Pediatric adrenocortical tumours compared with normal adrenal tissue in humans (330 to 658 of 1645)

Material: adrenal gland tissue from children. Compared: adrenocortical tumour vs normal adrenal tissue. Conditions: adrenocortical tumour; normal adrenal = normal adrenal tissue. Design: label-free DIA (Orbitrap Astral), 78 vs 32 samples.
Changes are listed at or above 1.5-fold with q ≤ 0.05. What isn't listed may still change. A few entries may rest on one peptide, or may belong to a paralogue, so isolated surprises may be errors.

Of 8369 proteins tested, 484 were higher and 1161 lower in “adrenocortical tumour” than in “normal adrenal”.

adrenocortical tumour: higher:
• POFUT1 (GDP-fucose protein O-fucosyltransferase 1) | 1.8-fold, 70/78 agree
• LETM1 (Mitochondrial proton/calcium exchanger protein) | 1.8-fold, 72/78 agree
• DNAJC6 (Auxilin) | 1.8-fold, 61/70 agree
• ZNF622 (Cytoplasmic 60S subunit biogenesis factor ZNF622) | 1.8-fold, 72/78 agree
• ZCCHC3 (Zinc finger CCHC domain-containing protein 3) | 1.8-fold, 68/78 agree
• PLD3 (5'-3' exonuclease PLD3) | 1.8-fold, 63/78 agree
• DDX39A (ATP-dependent RNA helicase DDX39A) | 1.8-fold, 71/78 agree
• FDX2 (Ferredoxin-2, mitochondrial) | 1.8-fold, 68/78 agree
• CYP11A1 (Cholesterol side-chain cleavage enzyme, mitochondrial) | 1.8-fold, 66/78 agree
• DYNC2I2 (Cytoplasmic dynein 2 intermediate chain 2) | 1.8-fold, 59/64 agree
• TUSC2 (Tumor suppressor candidate 2) | 1.8-fold, 66/78 agree
• ABHD6 (Monoacylglycerol lipase ABHD6) | 1.8-fold, 68/78 agree
• RNMT (mRNA cap guanine-N(7) methyltransferase) | 1.8-fold, 75/78 agree
• KIFBP (KIF-binding protein) | 1.8-fold, 77/78 agree
• CDK2 (Cyclin-dependent kinase 2) | 1.8-fold, 69/78 agree
• DHX32 (Putative pre-mRNA-splicing factor ATP-dependent RNA helicase DHX32) | 1.8-fold, 71/78 agree
• TXNRD1 (Thioredoxin reductase 1, cytoplasmic) | 1.8-fold, 62/78 agree
• ALDOC (Fructose-bisphosphate aldolase C) | 1.8-fold, 62/78 agree
• CCDC90B (Coiled-coil domain-containing protein 90B, mitochondrial) | 1.8-fold, 72/78 agree
• STARD13 (StAR-related lipid transfer protein 13) | 1.8-fold, 63/78 agree
• SMC4 (Structural maintenance of chromosomes protein 4) | 1.8-fold, 55/76 agree
• ICMT (Protein-S-isoprenylcysteine O-methyltransferase) | 1.8-fold, 60/78 agree
• DDX24 (ATP-dependent RNA helicase DDX24) | 1.8-fold, 67/78 agree
• CDAN1 (Codanin-1) | 1.8-fold, 71/78 agree
• C1orf226 (Uncharacterized protein C1orf226) | 1.8-fold, 47/58 agree
• PDK3 ([Pyruvate dehydrogenase (acetyl-transferring)] kinase isozyme 3, mitochondrial) | 1.8-fold, 58/78 agree
• SEC24A (Protein transport protein Sec24A) | 1.8-fold, 74/78 agree
• ARMCX2 (Armadillo repeat-containing X-linked protein 2) | 1.8-fold, 66/78 agree
• FITM1 (Fat storage-inducing transmembrane protein 1) | 1.8-fold, 56/77 agree
• GFM1 (Elongation factor G, mitochondrial) | 1.8-fold, 69/78 agree
• RCE1 (CAAX prenyl protease 2) | 1.8-fold, 65/75 agree
• CHPF2 (Chondroitin sulfate glucuronyltransferase) | 1.8-fold, 76/78 agree
• NLN (Neurolysin, mitochondrial) | 1.8-fold, 69/78 agree
• PEX11B (Peroxisomal membrane protein 11B) | 1.8-fold, 76/78 agree
• ANXA4 (Annexin A4) | 1.8-fold, 61/78 agree
• NAA35 (N-alpha-acetyltransferase 35, NatC auxiliary subunit) | 1.8-fold, 78/78 agree
• ACP3 (Prostatic acid phosphatase) | 1.7-fold, 52/74 agree
• CYCS (Cytochrome c) | 1.7-fold, 67/78 agree
• NAMPT (Nicotinamide phosphoribosyltransferase) | 1.7-fold, 64/78 agree
• CCNDBP1 (Cyclin-D1-binding protein 1) | 1.7-fold, 60/78 agree
• PIGU (GPI-anchor transamidase component PIGU) | 1.7-fold, 76/78 agree
• PLEKHJ1 (Pleckstrin homology domain-containing family J member 1) | 1.7-fold, 69/78 agree
• RRM2 (Ribonucleoside-diphosphate reductase subunit M2) | 1.7-fold, 49/69 agree
• TSFM (Elongation factor Ts, mitochondrial) | 1.7-fold, 68/78 agree
• LPIN1 (Phosphatidate phosphatase LPIN1) | 1.7-fold, 62/78 agree
• GRAMD1B (Protein Aster-B) | 1.7-fold, 54/77 agree
• PON2 (Serum paraoxonase/arylesterase 2) | 1.7-fold, 70/78 agree
• AMN (Protein amnionless) | 1.7-fold, 51/58 agree
• ME1 (NADP-dependent malic enzyme) | 1.7-fold, 64/78 agree
• NQO1 (NAD(P)H dehydrogenase [quinone] 1) | 1.7-fold, 54/75 agree
• RIC8B (Chaperone Ric-8B) | 1.7-fold, 61/67 agree
• TCAF1 (TRPM8 channel-associated factor 1) | 1.7-fold, 67/78 agree
• KPNA2 (Importin subunit alpha-1) | 1.7-fold, 59/76 agree
• GALC (Galactocerebrosidase) | 1.7-fold, 65/78 agree
• TMEM68 (DGAT1/2-independent enzyme synthesizing storage lipids) | 1.7-fold, 73/78 agree
• NOL4L (Nucleolar protein 4-like) | 1.7-fold, 65/70 agree
• PEG3 (Paternally-expressed gene 3 protein) | 1.7-fold, 56/75 agree
• AP5M1 (AP-5 complex subunit mu-1) | 1.7-fold, 76/78 agree
• LARP4B (La-related protein 4B) | 1.7-fold, 76/78 agree
• LIPT2 (Octanoyl-[acyl-carrier-protein]:protein N-octanoyltransferase LIPT2, mitochondrial) | 1.7-fold, 56/72 agree
• TTLL12 (Tubulin--tyrosine ligase-like protein 12) | 1.7-fold, 66/78 agree
• ANKMY2 (Ankyrin repeat and MYND domain-containing protein 2) | 1.7-fold, 71/78 agree
• CPEB4 (Cytoplasmic polyadenylation element-binding protein 4) | 1.7-fold, 73/78 agree
• CTSA (Lysosomal protective protein) | 1.7-fold, 67/78 agree
• CIAO2A (Cytosolic iron-sulfur assembly component 2A) | 1.7-fold, 68/78 agree
• ASNS (Asparagine synthetase [glutamine-hydrolyzing]) | 1.7-fold, 63/76 agree
• ERP29 (Endoplasmic reticulum resident protein 29) | 1.7-fold, 67/78 agree
• CLCN7 (H(+)/Cl(-) exchange transporter 7) | 1.7-fold, 70/78 agree
• KIFAP3 (Kinesin-associated protein 3) | 1.7-fold, 75/78 agree
• STK17A (Serine/threonine-protein kinase 17A) | 1.7-fold, 50/56 agree
• CDK9 (Cyclin-dependent kinase 9) | 1.7-fold, 77/78 agree
• TIGAR (Fructose-2,6-bisphosphatase TIGAR) | 1.7-fold, 65/78 agree
• FRMD5 (FERM domain-containing protein 5) | 1.7-fold, 39/47 agree
• YRDC (Threonylcarbamoyl-AMP synthase) | 1.7-fold, 70/78 agree
• CRABP2 (Cellular retinoic acid-binding protein 2) | 1.7-fold, 56/71 agree
• TM9SF4 (Transmembrane 9 superfamily member 4) | 1.7-fold, 74/78 agree
• GCSH (Glycine cleavage system H protein, mitochondrial) | 1.7-fold, 58/72 agree
• STXBP1 (Syntaxin-binding protein 1) | 1.7-fold, 61/78 agree
• MOCOS (Molybdenum cofactor sulfurase) | 1.7-fold, 62/78 agree
• ELAVL2 (ELAV-like protein 2) | 1.7-fold, 50/64 agree
• MCUR1 (Mitochondrial calcium uniporter regulator 1) | 1.7-fold, 71/78 agree
• TMEM39B (Transmembrane protein 39B) | 1.7-fold, 51/56 agree
• PSAP (Prosaposin) | 1.7-fold, 68/78 agree
• CIAPIN1 (Anamorsin) | 1.7-fold, 76/78 agree
• NOP16 (Nucleolar protein 16) | 1.7-fold, 73/78 agree
• SLC5A6 (Sodium-dependent multivitamin transporter) | 1.7-fold, 63/74 agree
• RABGGTA (Geranylgeranyl transferase type-2 subunit alpha) | 1.7-fold, 73/78 agree
• ZBTB16 (Zinc finger and BTB domain-containing protein 16) | 1.7-fold, 46/54 agree
• RRM2B (Ribonucleoside-diphosphate reductase subunit M2 B) | 1.7-fold, 74/78 agree
• XPO5 (Exportin-5) | 1.7-fold, 68/78 agree
• PRIM2 (DNA primase large subunit) | 1.7-fold, 51/57 agree
• GFM2 (Ribosome-releasing factor 2, mitochondrial) | 1.7-fold, 71/78 agree
• SRPK2 (SRSF protein kinase 2) | 1.7-fold, 76/78 agree
• CDC42BPG (Serine/threonine-protein kinase MRCK gamma) | 1.7-fold, 65/78 agree
• GTPBP3 (5-taurinomethyluridine-[tRNA] synthase subunit GTPB3, mitochondrial) | 1.7-fold, 71/78 agree
• TMEM268 (Transmembrane protein 268) | 1.7-fold, 63/78 agree
• GALNS (N-acetylgalactosamine-6-sulfatase) | 1.7-fold, 67/78 agree
• TIMM23 (Mitochondrial import inner membrane translocase subunit Tim23) | 1.7-fold, 75/78 agree
• CHPF (Chondroitin sulfate synthase 2) | 1.7-fold, 71/78 agree
• FSCN1 (Fascin) | 1.7-fold, 59/78 agree
• ALG3 (Dol-P-Man:Man(5)GlcNAc(2)-PP-Dol alpha-1,3-mannosyltransferase) | 1.7-fold, 70/78 agree
• TFB2M (Dimethyladenosine transferase 2, mitochondrial) | 1.7-fold, 68/78 agree
• STARD3 (StAR related lipid transfer domain containing 3) | 1.7-fold, 65/76 agree
• PMPCA (Mitochondrial-processing peptidase subunit alpha) | 1.7-fold, 69/78 agree
• AMMECR1 (Nuclear protein AMMECR1) | 1.7-fold, 57/62 agree
• PLIN3 (Perilipin-3) | 1.7-fold, 63/78 agree
• TRAFD1 (TRAF-type zinc finger domain-containing protein 1) | 1.7-fold, 73/77 agree
• RABGGTB (Geranylgeranyl transferase type-2 subunit beta) | 1.6-fold, 68/78 agree
• TFRC (Transferrin receptor protein 1) | 1.6-fold, 59/78 agree
• GALNT2 (Polypeptide N-acetylgalactosaminyltransferase 2) | 1.6-fold, 63/78 agree
• IL19 (Interleukin-19) | 1.6-fold, 49/54 agree
• FAM241B (Protein FAM241B) | 1.6-fold, 59/70 agree
• MTFP1 (Mitochondrial fission process protein 1) | 1.6-fold, 65/78 agree
• CFAP99 (Cilia- and flagella-associated protein 99) | 1.6-fold, 57/78 agree
• TMEM26 (Transmembrane protein 26) | 1.6-fold, 42/58 agree
• RNF170 (E3 ubiquitin-protein ligase RNF170) | 1.6-fold, 72/78 agree
• FOXK2 (Forkhead box protein K2) | 1.6-fold, 73/78 agree
• GET4 (Golgi to ER traffic protein 4 homolog) | 1.6-fold, 76/78 agree
• PGAM5 (Serine/threonine-protein phosphatase PGAM5, mitochondrial) | 1.6-fold, 62/78 agree
• P4HB (Protein disulfide-isomerase) | 1.6-fold, 65/78 agree
• RGL3 (Ral guanine nucleotide dissociation stimulator-like 3) | 1.6-fold, 45/57 agree
• ENTPD6 (Ectonucleoside triphosphate diphosphohydrolase 6) | 1.6-fold, 59/70 agree
• KIF3A (Kinesin-like protein KIF3A) | 1.6-fold, 72/78 agree
• SLC25A24 (Mitochondrial adenyl nucleotide antiporter SLC25A24) | 1.6-fold, 61/78 agree
• TELO2 (Telomere length regulation protein TEL2 homolog) | 1.6-fold, 74/78 agree
• NUDT19 (Acyl-coenzyme A diphosphatase NUDT19) | 1.6-fold, 66/78 agree
• PLA2G15 (Lysosomal phospholipase A and acyltransferase) | 1.6-fold, 65/78 agree
• C5orf22 (UPF0489 protein C5orf22) | 1.6-fold, 62/75 agree
• GRAMD1C (Protein Aster-C) | 1.6-fold, 57/66 agree
• SLX9 (Ribosome biogenesis protein SLX9 homolog) | 1.6-fold, 61/75 agree
• SPPL2B (Signal peptide peptidase-like 2B) | 1.6-fold, 65/77 agree
• HSPH1 (Heat shock protein 105 kDa) | 1.6-fold, 65/78 agree
• DIABLO (Diablo IAP-binding mitochondrial protein) | 1.6-fold, 66/78 agree
• SDSL (Serine dehydratase-like) | 1.6-fold, 58/78 agree
• PFKFB2 (6-phosphofructo-2-kinase/fructose-2,6-bisphosphatase 2) | 1.6-fold, 75/78 agree
• MOCS2 (Molybdopterin synthase sulfur carrier subunit) | 1.6-fold, 67/78 agree
• NR2F6 (Nuclear receptor subfamily 2 group F member 6) | 1.6-fold, 61/76 agree
• ARMC5 (Armadillo repeat-containing protein 5) | 1.6-fold, 65/76 agree
• STXBP2 (Syntaxin-binding protein 2) | 1.6-fold, 69/78 agree
• DHPS (Deoxyhypusine synthase) | 1.6-fold, 67/77 agree
• NNT (NAD(P) transhydrogenase, mitochondrial) | 1.6-fold, 64/78 agree
• TMEM41B (Transmembrane protein 41B) | 1.6-fold, 69/78 agree
• ABCD3 (ATP-binding cassette sub-family D member 3) | 1.6-fold, 68/78 agree
• RIOK3 (Serine/threonine-protein kinase RIO3) | 1.6-fold, 66/77 agree
• GFPT1 (Glutamine--fructose-6-phosphate aminotransferase [isomerizing] 1) | 1.6-fold, 62/78 agree
• HSP90AB4P (Putative heat shock protein HSP 90-beta 4) | 1.6-fold, 69/78 agree
• LIPA (Lysosomal acid lipase/cholesteryl ester hydrolase) | 1.6-fold, 62/77 agree
• CA5B (Carbonic anhydrase 5B, mitochondrial) | 1.6-fold, 42/50 agree
• RRP12 (RRP12-like protein) | 1.6-fold, 72/78 agree
• PIGK (GPI-anchor transamidase) | 1.6-fold, 74/78 agree
• SEC63 (Translocation protein SEC63 homolog) | 1.6-fold, 64/78 agree
• B3GAT3 (Galactosylgalactosylxylosylprotein 3-beta-glucuronosyltransferase 3) | 1.6-fold, 69/78 agree
• AVL9 (Late secretory pathway protein AVL9 homolog) | 1.6-fold, 70/78 agree
• SLC12A5 (Solute carrier family 12 member 5) | 1.6-fold, 42/44 agree
• KDM5B (Lysine-specific demethylase 5B) | 1.6-fold, 48/53 agree
• SLC35A4 (SLC35A4 upstream open reading frame protein) | 1.6-fold, 62/78 agree
• REXO4 (RNA exonuclease 4) | 1.6-fold, 66/77 agree
• IARS1 (Isoleucine--tRNA ligase, cytoplasmic) | 1.6-fold, 76/78 agree
• CHTF18 (Chromosome transmission fidelity protein 18 homolog) | 1.6-fold, 60/69 agree
• RPP25 (Ribonuclease P protein subunit p25) | 1.6-fold, 64/78 agree
• FBXL18 (F-box/LRR-repeat protein 18) | 1.6-fold, 73/78 agree
• AGK (Acylglycerol kinase, mitochondrial) | 1.6-fold, 73/78 agree
• COIL (Coilin) | 1.6-fold, 64/78 agree
• LPIN3 (Phosphatidate phosphatase LPIN3) | 1.6-fold, 60/72 agree
• DMPK (Myotonin-protein kinase) | 1.6-fold, 55/72 agree

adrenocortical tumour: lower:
• LAMA5 (Laminin subunit alpha-5) | 3.2-fold, 74/78 agree
• FCGRT (IgG receptor FcRn large subunit p51) | 3.2-fold, 72/77 agree
• NT5E (5'-nucleotidase) | 3.2-fold, 62/62 agree
• PLSCR4 (Phospholipid scramblase 4) | 3.2-fold, 73/74 agree
• ACTG2 (Actin, gamma-enteric smooth muscle) | 3.2-fold, 76/78 agree
• USP26 (Ubiquitin carboxyl-terminal hydrolase 26) | 3.2-fold, 36/36 agree
• ENPP1 (Ectonucleotide pyrophosphatase/phosphodiesterase family member 1) | 3.2-fold, 51/52 agree
• ABCA6 (ATP-binding cassette sub-family A member 6) | 3.2-fold, 35/38 agree
• POSTN (Periostin) | 3.2-fold, 63/78 agree
• PARVA (Alpha-parvin) | 3.2-fold, 78/78 agree
• PDLIM4 (PDZ and LIM domain protein 4) | 3.2-fold, 65/70 agree
• FRMD3 (FERM domain-containing protein 3) | 3.2-fold, 31/33 agree
• ECHDC2 (Enoyl-CoA hydratase domain-containing protein 2, mitochondrial) | 3.2-fold, 70/77 agree
• CENPV (Centromere protein V) | 3.2-fold, 55/58 agree
• FLNC (Filamin-C) | 3.2-fold, 67/76 agree
• LPAR1 (Lysophosphatidic acid receptor 1) | 3.2-fold, 39/41 agree
• PALM (Paralemmin-1) | 3.2-fold, 70/76 agree
• LTF (Lactotransferrin) | 3.2-fold, 67/76 agree
• MAOB (Amine oxidase [flavin-containing] B) | 3.2-fold, 63/78 agree
• COLEC11 (Collectin-11) | 3.2-fold, 70/76 agree
• PRPH (Peripherin) | 3.2-fold, 21/22 agree
• DMTN (Dematin) | 3.1-fold, 72/77 agree
• CAMP (Cathelicidin antimicrobial peptide) | 3.1-fold, 61/71 agree
• ABLIM1 (Actin-binding LIM protein 1) | 3.1-fold, 64/76 agree
• COL3A1 (Collagen alpha-1(III) chain) | 3.1-fold, 74/78 agree
• ALDH1A1 (Aldehyde dehydrogenase 1A1) | 3.1-fold, 64/78 agree
• SLC20A2 (Sodium-dependent phosphate transporter 2) | 3.1-fold, 75/77 agree
• TPPP (Tubulin polymerization-promoting protein) | 3.1-fold, 39/40 agree
• EHD2 (EH domain-containing protein 2) | 3.1-fold, 75/78 agree
• COL8A2 (Collagen alpha-2(VIII) chain) | 3.1-fold, 15/17 agree
• PRTN3 (Myeloblastin) | 3.1-fold, 61/70 agree
• C1R (Complement C1r subcomponent) | 3.1-fold, 76/77 agree
• NPNT (Nephronectin) | 3.1-fold, 42/47 agree
• AMBP (Protein AMBP) | 3.1-fold, 72/78 agree
• LDB3 (LIM domain-binding protein 3) | 3.1-fold, 47/50 agree
• ABCC3 (ATP-binding cassette sub-family C member 3) | 3.1-fold, 61/71 agree
• PPP1R12B (Protein phosphatase 1 regulatory subunit 12B) | 3-fold, 77/77 agree
• JAM3 (Junctional adhesion molecule C) | 3-fold, 65/68 agree
• NUMBL (Numb-like protein) | 3-fold, 73/74 agree
• APOH (Beta-2-glycoprotein 1) | 3-fold, 73/77 agree
• CAVIN2 (Caveolae-associated protein 2) | 3-fold, 67/78 agree
• CDC42EP5 (Cdc42 effector protein 5) | 3-fold, 57/60 agree
• KANK2 (KN motif and ankyrin repeat domain-containing protein 2) | 3-fold, 77/78 agree
• MFAP5 (Microfibrillar-associated protein 5) | 3-fold, 27/31 agree
• BASP1 (Brain acid soluble protein 1) | 3-fold, 69/78 agree
• RFTN1 (Raftlin) | 3-fold, 69/69 agree
• HBM (Hemoglobin subunit mu) | 3-fold, 47/47 agree
• SMTN (Smoothelin) | 3-fold, 77/77 agree
• SH3D19 (SH3 domain-containing protein 19) | 3-fold, 70/71 agree
• TNS1 (Tensin-1) | 3-fold, 77/78 agree
• STARD4 (StAR-related lipid transfer protein 4) | 3-fold, 37/38 agree
• JUP (Junction plakoglobin) | 2.9-fold, 76/78 agree
• SORBS2 (Sorbin and SH3 domain-containing protein 2) | 2.9-fold, 70/78 agree
• PLA2G4A (Cytosolic phospholipase A2) | 2.9-fold, 54/57 agree
• AHSP (Alpha-hemoglobin-stabilizing protein) | 2.9-fold, 66/69 agree
• SORBS3 (Vinexin) | 2.9-fold, 76/78 agree
• MMP2 (72 kDa type IV collagenase) | 2.9-fold, 47/50 agree
• BSN (Protein bassoon) | 2.9-fold, 57/61 agree
• ACTA1 (Actin, alpha skeletal muscle) | 2.9-fold, 76/78 agree
• APOC2 (Apolipoprotein C-II) | 2.9-fold, 64/69 agree
• BCAM (Basal cell adhesion molecule) | 2.9-fold, 75/78 agree
• AKNA (Microtubule organization protein AKNA) | 2.9-fold, 35/36 agree
• TPM1 (Tropomyosin alpha-1 chain) | 2.9-fold, 77/78 agree
• CNRIP1 (CB1 cannabinoid receptor-interacting protein 1) | 2.9-fold, 72/78 agree
• L1CAM (Neural cell adhesion molecule L1) | 2.9-fold, 18/21 agree
• TMOD2 (Tropomodulin-2) | 2.9-fold, 50/51 agree
• COL16A1 (Collagen alpha-1(XVI) chain) | 2.9-fold, 55/58 agree
• SRPX (Sushi repeat-containing protein SRPX) | 2.9-fold, 47/58 agree
• PRG2 (Bone marrow proteoglycan) | 2.9-fold, 20/21 agree
• FGB (Fibrinogen beta chain) | 2.9-fold, 67/78 agree
• GP1BA (Platelet glycoprotein Ib alpha chain) | 2.8-fold, 52/57 agree
• CRIP2 (Cysteine-rich protein 2) | 2.8-fold, 77/78 agree
• RRAS2 (Ras-related protein R-Ras2) | 2.8-fold, 74/76 agree
• CLEC3B (Tetranectin) | 2.8-fold, 74/78 agree
• C8A (Complement component C8 alpha chain) | 2.8-fold, 68/72 agree
• ANK2 (Ankyrin-2) | 2.8-fold, 64/69 agree
• COLEC10 (Collectin-10) | 2.8-fold, 40/40 agree
• PDGFRA (Platelet-derived growth factor receptor alpha) | 2.8-fold, 21/21 agree
• BGN (Biglycan) | 2.8-fold, 72/78 agree
• FERMT2 (Fermitin family homolog 2) | 2.8-fold, 78/78 agree
• SVIL (Supervillin) | 2.8-fold, 76/78 agree
• CFAP47 (Cilia- and flagella-associated protein 47) | 2.8-fold, 71/74 agree
• PLSCR1 (Phospholipid scramblase 1) | 2.8-fold, 69/72 agree
• PBX3 (Pre-B-cell leukemia transcription factor 3) | 2.8-fold, 54/58 agree
• BST1 (ADP-ribosyl cyclase/cyclic ADP-ribose hydrolase 2) | 2.8-fold, 73/75 agree
• HMGA1 (High mobility group protein HMG-I/HMG-Y) | 2.8-fold, 66/72 agree
• ITGB4 (Integrin beta-4) | 2.8-fold, 39/41 agree
• ENPEP (Glutamyl aminopeptidase) | 2.8-fold, 70/77 agree
• PDLIM2 (PDZ and LIM domain protein 2) | 2.7-fold, 73/78 agree
• NRCAM (Neuronal cell adhesion molecule) | 2.7-fold, 50/61 agree
• AOX1 (Aldehyde oxidase) | 2.7-fold, 68/77 agree
• COL15A1 (Collagen alpha-1(XV) chain) | 2.7-fold, 68/78 agree
• CMYA5 (Cardiomyopathy-associated protein 5) | 2.7-fold, 48/52 agree
• ARHGAP10 (Rho GTPase-activating protein 10) | 2.7-fold, 48/48 agree
• SGCE (Epsilon-sarcoglycan) | 2.7-fold, 72/78 agree
• CD55 (Complement decay-accelerating factor) | 2.7-fold, 52/61 agree
• SLIT3 (Slit homolog 3 protein) | 2.7-fold, 54/57 agree
• PYGM (Glycogen phosphorylase, muscle form) | 2.7-fold, 58/66 agree
• ZYX (Zyxin) | 2.7-fold, 77/78 agree
• IGHM (Immunoglobulin heavy constant mu) | 2.7-fold, 70/78 agree
• FGA (Fibrinogen alpha chain) | 2.7-fold, 70/78 agree
• C8B (Complement component C8 beta chain) | 2.7-fold, 74/78 agree
• ENTPD2 (Ectonucleoside triphosphate diphosphohydrolase 2) | 2.7-fold, 9/9 agree
• PALLD (Palladin) | 2.7-fold, 76/78 agree
• EFEMP2 (EGF-containing fibulin-like extracellular matrix protein 2) | 2.7-fold, 57/60 agree
• SIRPA (Tyrosine-protein phosphatase non-receptor type substrate 1) | 2.7-fold, 78/78 agree
• GNG2 (Guanine nucleotide-binding protein G(I)/G(S)/G(O) subunit gamma-2) | 2.7-fold, 56/61 agree
• MYL4 (Myosin light chain 4) | 2.7-fold, 40/41 agree
• IRAG1 (Inositol 1,4,5-triphosphate receptor associated 1) | 2.7-fold, 67/70 agree
• MAP6 (Microtubule-associated protein 6) | 2.7-fold, 13/15 agree
• C1QC (Complement C1q subcomponent subunit C) | 2.7-fold, 70/78 agree
• CORO2B (Coronin-2B) | 2.6-fold, 64/66 agree
• LTBP1 (Latent-transforming growth factor beta-binding protein 1) | 2.6-fold, 71/75 agree
• S100A16 (Protein S100-A16) | 2.6-fold, 57/65 agree
• ARHGAP44 (Rho GTPase-activating protein 44) | 2.6-fold, 16/17 agree
• LRP1B (Low-density lipoprotein receptor-related protein 1B) | 2.6-fold, 42/44 agree
• CDH13 (Cadherin-13) | 2.6-fold, 74/78 agree
• ABCA8 (ABC-type organic anion transporter ABCA8) | 2.6-fold, 52/63 agree
• INHBE (Inhibin beta E chain) | 2.6-fold, 22/26 agree
• AEBP1 (Adipocyte enhancer-binding protein 1) | 2.6-fold, 75/78 agree
• ECM1 (Extracellular matrix protein 1) | 2.6-fold, 74/78 agree
• LMCD1 (LIM and cysteine-rich domains protein 1) | 2.6-fold, 74/78 agree
• HSPA12B (Heat shock 70 kDa protein 12B) | 2.6-fold, 74/75 agree
• CA2 (Carbonic anhydrase 2) | 2.6-fold, 73/78 agree
• EFEMP1 (EGF-containing fibulin-like extracellular matrix protein 1) | 2.6-fold, 63/70 agree
• BPGM (Bisphosphoglycerate mutase) | 2.6-fold, 74/78 agree
• MPO (Myeloperoxidase) | 2.6-fold, 68/78 agree
• SERPIND1 (Heparin cofactor 2) | 2.6-fold, 74/78 agree
• AOC3 (Amine oxidase [copper-containing] 3) | 2.6-fold, 74/78 agree
• PDE5A (cGMP-specific 3',5'-cyclic phosphodiesterase) | 2.6-fold, 57/60 agree
• SH3BGRL2 (SH3 domain-binding glutamic acid-rich-like protein 2) | 2.6-fold, 73/76 agree
• CTSG (Cathepsin G) | 2.6-fold, 57/71 agree
• ANO6 (Anoctamin-6) | 2.6-fold, 77/78 agree
• TNS2 (Tensin-2) | 2.6-fold, 76/78 agree
• SLC9A9 (Sodium/hydrogen exchanger 9) | 2.6-fold, 74/77 agree
• SLCO2B1 (Solute carrier organic anion transporter family member 2B1) | 2.6-fold, 61/66 agree
• APOA4 (Apolipoprotein A-IV) | 2.6-fold, 68/78 agree
• DMD (Dystrophin) | 2.6-fold, 73/77 agree
• JCHAIN (Immunoglobulin J chain) | 2.6-fold, 69/78 agree
• CD14 (Monocyte differentiation antigen CD14) | 2.6-fold, 62/77 agree
• MYO1C (Unconventional myosin-Ic) | 2.6-fold, 77/78 agree
• FILIP1L (Filamin A-interacting protein 1-like) | 2.6-fold, 66/72 agree
• SP3 (Transcription factor Sp3) | 2.5-fold, 53/57 agree
• APOC1 (Apolipoprotein C-I) | 2.5-fold, 67/77 agree
• NHERF2 (Na(+)/H(+) exchange regulatory cofactor NHE-RF2) | 2.5-fold, 71/78 agree
• KIF4A (Chromosome-associated kinesin KIF4A) | 2.5-fold, 48/50 agree
• MECP2 (Methyl-CpG-binding protein 2) | 2.5-fold, 75/78 agree
• PTH1R (Parathyroid hormone/parathyroid hormone-related peptide receptor) | 2.5-fold, 31/33 agree
• MYADM (Myeloid-associated differentiation marker) | 2.5-fold, 76/78 agree
• KLKB1 (Plasma kallikrein) | 2.5-fold, 74/77 agree
• CES1 (Liver carboxylesterase 1) | 2.5-fold, 49/65 agree
• APOL3 (Apolipoprotein L3) | 2.5-fold, 48/57 agree
• ODAD3 (Outer dynein arm-docking complex subunit 3) | 2.5-fold, 55/62 agree
• FLNA (Filamin-A) | 2.5-fold, 77/78 agree
• PDLIM1 (PDZ and LIM domain protein 1) | 2.5-fold, 74/78 agree
• TAGLN3 (Transgelin-3) | 2.5-fold, 55/57 agree
• MICALL2 (MICAL-like protein 2) | 2.5-fold, 72/72 agree
• ITGA6 (Integrin alpha-6) | 2.5-fold, 76/78 agree
• ALOX5AP (Arachidonate 5-lipoxygenase-activating protein) | 2.5-fold, 63/78 agree
• SUN2 (SUN domain-containing protein 2) | 2.5-fold, 71/78 agree
• PROS1 (Vitamin K-dependent protein S) | 2.5-fold, 74/77 agree
• NHERF1 (Na(+)/H(+) exchange regulatory cofactor NHE-RF1) | 2.5-fold, 65/78 agree
• VASN (Vasorin) | 2.5-fold, 72/77 agree
• F5 (Coagulation factor V) | 2.5-fold, 65/66 agree